# Caenorhabditis elegans cka-1, Choline Kinase A

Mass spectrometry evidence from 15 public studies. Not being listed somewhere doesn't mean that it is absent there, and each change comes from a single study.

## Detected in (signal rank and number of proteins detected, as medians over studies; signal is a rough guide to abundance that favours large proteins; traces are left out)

whole animal | rank 1900 of 5000 (3 studies, 1900 to 2100)
whole body | rank 2200 of 5100 (4 studies, 1600 to 2500)
young adult | rank 2200 of 5200 (2 studies, 2000 to 2400)
whole organism | rank 2200 of 4500 (5 studies, 1700 to 2500)

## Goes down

day 6 vs day 0, wild type — insoluble protein aggregates from Caenorhabditis elegans — 1.7× (n=3)
day 5 vs day 1 of adulthood, wild type — whole adult C. elegans worms — 2.1× (n=4)
day 15 vs day 1 of adulthood, wild type — whole adult C. elegans worms — 2.1× (n=4)